## Mus musculus Dusp23 (Dual specificity protein phosphatase 23)

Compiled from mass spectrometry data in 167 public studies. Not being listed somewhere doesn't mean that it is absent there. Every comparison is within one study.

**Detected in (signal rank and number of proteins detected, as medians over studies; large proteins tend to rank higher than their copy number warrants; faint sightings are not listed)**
  triceps brachii muscle	#530 of 2000 (1 study)
  tibialis anterior muscle	#600 of 2000 (3 studies, 530 to 1400)
  gastrocnemius muscle	#800 of 3100 (6 studies, 620 to 1100)
  extensor digitorum longus muscle	#850 of 3400 (2 studies, 620 to 1100)
  skeletal muscle	#930 of 3600 (13 studies, middle half 790 to 1300)
  quadriceps muscle	#940 of 3100 (3 studies, 890 to 1400)
  ovary	#1800 of 7900 (1 study)
  rectus femoris muscle	#1100 of 2700 (1 study)
  soleus muscle	#1600 of 4900 (4 studies, 1200 to 1900)
  peritoneal macrophages	#2000 of 6800 (1 study)
  cerebral cortex	#2200 of 7000 (3 studies, 2100 to 3800)
  intestinal crypts	#1700 of 4100 (1 study)
  glomerulus	#2200 of 6200 (2 studies, 1900 to 2400)
  heart left ventricle	#1800 of 4200 (1 study)
  right ventricle	#2000 of 4900 (3 studies, 1900 to 2300)
  muscle	#1700 of 3500 (1 study)
  pancreas	#2600 of 7400 (2 studies, 2100 to 3000)
  left ventricle	#2200 of 4800 (5 studies, 1400 to 2700)
  pancreatic islets	#2600 of 5900 (3 studies, 2500 to 3600)
  hippocampus	#2800 of 6800 (10 studies, middle half 2300 to 4500)
  mast cells	#2800 of 6600 (1 study)
  heart infarct border zone	#1900 of 2900 (1 study)
  colon	#3300 of 8800 (3 studies, 2900 to 4100)
  heart	#2400 of 4600 (17 studies, middle half 2100 to 2700)
  cortex	#2900 of 6700 (1 study)
  liver	#2800 of 5700 (50 studies, middle half 2300 to 3100)
  liver sinusoidal endothelial cells	#3000 of 6500 (1 study)
  brown adipose tissue	#2700 of 5300 (6 studies, 2200 to 3000)
  visceral adipose tissue	#3500 of 8700 (1 study)
  subcutaneous adipose tissue	#3500 of 8700 (1 study)
  cerebellum	#2900 of 5700 (2 studies, 2000 to 3700)
  adipose tissue	#3100 of 6500 (1 study)
  epididymal white adipose tissue	#3100 of 6700 (2 studies, 2900 to 3400)
  cardiomyocytes	#2900 of 5800 (2 studies, 2600 to 3300)
  MIN6 cells	#3500 of 8300 (1 study)
  sublingual gland	#2500 of 3900 (1 study)
  kidney	#3300 of 6600 (12 studies, middle half 3000 to 3900)
  stomach	#3500 of 7700 (3 studies, 2600 to 3700)
  proximal colon	#3100 of 5900 (1 study)
  pancreatic epithelial cells	#3000 of 5400 (1 study)
  splenic red pulp macrophages	#3300 of 6400 (1 study)
  distal colon	#3200 of 6000 (1 study)
  alveolar macrophages	#2700 of 4000 (1 study)
  submandibular gland	#2600 of 3900 (1 study)
  left atrium	#3100 of 5500 (1 study)
  hepatocytes	#3600 of 6600 (3 studies, 1800 to 3900)
  aorta	#3100 of 4800 (1 study)
  subcutaneous white adipose tissue	#3500 of 6100 (3 studies, 2700 to 3700)
  right atrium	#3300 of 5500 (1 study)
  lung	#4000 of 7900 (7 studies, 2100 to 5100)
  cardiac outflow tract	#3600 of 6200 (1 study)
  spleen	#4200 of 8500 (4 studies, 2900 to 4400)
  spinal cord stem cell cultures	#4000 of 7700 (1 study)
  bone marrow inflammatory monocytes	#3800 of 6700 (1 study)
  gonadal adipose tissue	#3700 of 6400 (1 study)
  large intestine	#4000 of 7300 (1 study)
  diaphragm	#3700 of 6100 (1 study)
  kidney tubules	#3900 of 6600 (1 study)
  mini-oocytes	#3700 of 6000 (1 study)
  thymus	#4300 of 7900 (2 studies, 3800 to 4900)
  nucleus accumbens	#3600 of 5400 (1 study)
  brain endothelial cells	#4000 of 6400 (2 studies, 3200 to 4800)
  glomeruli	#5000 of 9700 (1 study)
  ileum	#4000 of 6100 (1 study)
  somites	#4500 of 7800 (1 study)
  gonadal white adipocytes	#4500 of 7600 (1 study)
  bone marrow-derived macrophages	#4200 of 6500 (3 studies, 4000 to 5400)
  bone marrow	#4600 of 7600 (2 studies, 4200 to 5000)
  thalamus	#5000 of 8800 (1 study)
  brain	#5000 of 7800 (7 studies, 3300 to 5600)
  intestine	#5000 of 7800 (2 studies, 4700 to 5300)
  embryo head	#5100 of 7400 (1 study)
  embryonic fibroblasts	#5500 of 8800 (1 study)
  anterior presomitic mesoderm	#5400 of 7800 (1 study)
  posterior presomitic mesoderm	#5400 of 7800 (1 study)
  primary neurons	#6000 of 9200 (1 study)
  kidney glomerulus	#5900 of 8800 (1 study)
  striatum	#6100 of 8800 (1 study)

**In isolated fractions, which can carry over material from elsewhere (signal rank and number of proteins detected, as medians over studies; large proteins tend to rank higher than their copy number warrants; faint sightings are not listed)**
  skeletal muscle, soluble fraction	#720 of 3100 (1 study)
  liver, nuclear extract	#1700 of 6500 (1 study)
  kidney, nuclear extract	#1800 of 7200 (1 study)

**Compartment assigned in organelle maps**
  cytoplasm	liver

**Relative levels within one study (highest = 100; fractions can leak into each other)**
  right ventricle 100, left ventricle 76, left atrium 39, right atrium 37
  liver 100, kidney 75, brain 46
  skeletal muscle 100, heart 15, stomach 11, subcutaneous white adipose tissue 11, down to brain 8

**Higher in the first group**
  4F mini-oocytes (day 21) vs in vivo fully grown oocytes [oocyte-like cells (mini-oocytes) induced in culture from mouse embryonic stem cells vs fully grown oocytes collected from ovaries of mice]: 1.6× (n=3)
  cligosiban vs vehicle gel, both with imiquimod [back skin of adult mice]: 1.8× (n=6)
  anti-IL-17RA antibody vs vehicle gel, both with imiquimod [back skin of adult mice]: 2.1× (n=6)
  early pachytene vs zygotene spermatocytes [sorted male germ cells from mouse testis]: quantified only in Early pachytene (n=3)

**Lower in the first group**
  CD3/CD28 stimulation for 48 h vs not stimulated, Foxk1 knockout [CD8+ T cells from wild-type mice]: quantified only in KO unstimulated (n=4)
  wild-type C. rodentium-attached cells (6 dpi) vs uninfected [EpCAM+ colonic epithelial cells sorted from distal colon of C57BL/6 mice]: 2.3× (n=3)
  CRM12 C. rodentium-attached cells (6 dpi) vs uninfected [EpCAM+ colonic epithelial cells sorted from distal colon of C57BL/6 mice]: 2.2× (n=3)
  heterozygous Chchd10 mutant knock-in vs wild type [heart tissue of mice]: 2× (n=4)
  wild-type Citrobacter rodentium infection vs uninfected [intestinal epithelial cells isolated from the colon of mice]: 1.3× (n=2)
  imiquimod with vehicle gel vs vehicle gel only [back skin of adult mice]: 1.8× (n=6)
  zygotene vs leptotene spermatocytes [sorted male germ cells from mouse testis]: quantified only in Leptotene (n=3)

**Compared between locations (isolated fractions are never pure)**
  kidney vs brain [Mus musculus]: 1.6× higher (n=2)
  left atrium vs left ventricle [heart tissue of mice]: 1.9× lower (n=3)
  liver vs brain [Mus musculus]: 2.2× higher (n=2)
  lung vs liver, ZT7 [Mus musculus nuclear extract]: 2.1× lower (n=3)
  lung vs liver, ZT10 [Mus musculus nuclear extract]: 2.5× lower (n=3)
  right atrium vs right ventricle [heart tissue of mice]: 2.7× lower (n=3)